## PF3D7_1106700 (DNA replication ATP-dependent helicase/nuclease DNA2, putative), Plasmodium falciparum

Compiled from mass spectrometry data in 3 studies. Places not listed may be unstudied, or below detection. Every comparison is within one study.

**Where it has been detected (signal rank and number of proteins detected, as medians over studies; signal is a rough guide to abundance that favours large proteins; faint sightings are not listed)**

cultured cells — rank 1500 of 3800 (2 studies, 1100 to 2000)
gametocytes — rank 1900 of 4300 (1 study)
asexual blood stage (Plasmodium falciparum with Homo sapiens) — rank 2500 of 5900 (1 study)

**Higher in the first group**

GID2 knockout vs wild type [Plasmodium falciparum parasites in cultured human red blood cells, whole cell lysate]: 1.6× (n=5)